## Celsr1 – Cadherin EGF LAG seven-pass G-type receptor 1 in Mus musculus

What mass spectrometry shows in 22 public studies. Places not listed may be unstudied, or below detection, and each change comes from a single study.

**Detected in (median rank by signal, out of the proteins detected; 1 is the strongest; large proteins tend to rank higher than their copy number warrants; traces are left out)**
- cortical GFP-negative cells — no. 620 of 3900 (2 studies, 480 to 760)
- marginal zone B cells — no. 1000 of 4900 (1 study)
- splenic marginal zone B cells — no. 1100 of 4900 (1 study)
- nucleus pulposus — no. 2000 of 4300 (1 study)
- intestinal crypts — no. 2300 of 4100 (1 study)
- cytotoxic T cells — no. 3100 of 6800 (2 studies, 3000 to 3100)
- posterior presomitic mesoderm — no. 3300 of 7400 (1 study)
- neocortex — no. 3100 of 5100 (1 study)
- colon epithelial cells — no. 3800 of 7300 (2 studies, 3300 to 4400)
- colon epithelium (Mus musculus with Citrobacter rodentium) — no. 3700 of 6300 (1 study)
- embryonic cerebral cortex — no. 3700 of 6200 (2 studies, 3600 to 3700)
- anterior presomitic mesoderm — no. 4300 of 7500 (1 study)
- somites — no. 4600 of 7500 (1 study)
- embryonic fibroblasts — no. 4400 of 6900 (1 study)
- BV-2 cells — no. 5600 of 8100 (1 study)

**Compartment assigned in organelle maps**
- plasma membrane — cortical neurons, primary neurons

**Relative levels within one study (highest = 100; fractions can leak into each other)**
- fractions of neural stem cells: nucleus 100, whole 48, cytosol 28
- posterior presomitic mesoderm 100, anterior presomitic mesoderm 43, somites 39
- fractions of 4T1 cells: motile vesicles 100, 2800 g pellet 92, large extracellular vesicles 73, small extracellular vesicles 66, down to blebbisomes 21

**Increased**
- EpCAM+ colonic epithelial cells sorted from distal colon of C57BL/6 mice | wild-type C. rodentium-attached cells (6 dpi) vs uninfected | 2-fold (n=3)
- EpCAM+ colonic epithelial cells sorted from distal colon of C57BL/6 mice | CRM12 C. rodentium-attached cells (6 dpi) vs uninfected | 2.1-fold (n=3)
- mouse embryonic fibroblasts and early iPSC colonies during reprogramming with Yamanaka factors | day 3 vs day 0 of reprogramming, wild-type | quantified only in WT day 3 (n=3)
- intestinal epithelial cells isolated from the colon of mice | wild-type Citrobacter rodentium infection vs uninfected | 1.8-fold (n=2)

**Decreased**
- EpCAM+ colonic epithelial cells sorted from distal colon of C57BL/6 mice | C. rodentium-attached vs non-attached cells, wild-type infection at 6 dpi | 1.3-fold (n=3)
- mouse embryonic fibroblasts and early iPSC colonies during reprogramming with Yamanaka factors | CYLD-deficient vs wild-type, day 3 of reprogramming | 2-fold (n=3)
- mouse MIN6 pancreatic beta-cells | Tmed6 knockdown vs control | 1.6-fold (n=4)
- polysome fraction from neocortex of CD-1 mice | E17 vs E15.5 | 2.1-fold (n=3)

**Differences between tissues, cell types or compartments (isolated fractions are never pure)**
- extracellular vesicles from mouse 4T1 breast cancer cells | MoVes vs small EVs | 1.7-fold higher (n=3)
- Mus musculus | GFP-positive interneurons vs GFP-negative cells, both sham | 1.8-fold lower (n=6)
- mouse neural stem cells | nucleus vs whole cell input | 2-fold higher (n=4)
- mouse neural stem cells | nucleus vs cytosol | 3.5-fold higher (n=4)